# Felis catus TBCA Tubulin-specific chaperone A

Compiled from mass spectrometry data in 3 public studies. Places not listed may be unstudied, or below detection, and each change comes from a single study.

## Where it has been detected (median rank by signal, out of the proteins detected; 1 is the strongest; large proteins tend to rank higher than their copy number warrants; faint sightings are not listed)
- oocytes: #650 of 3200 (1 study)
- connective tissue: #770 of 1800 (1 study)
- skeletal muscle: #890 of 2100 (1 study)
- renal cortex: #1100 of 2600 (1 study)
- renal medulla: #1200 of 2400 (1 study)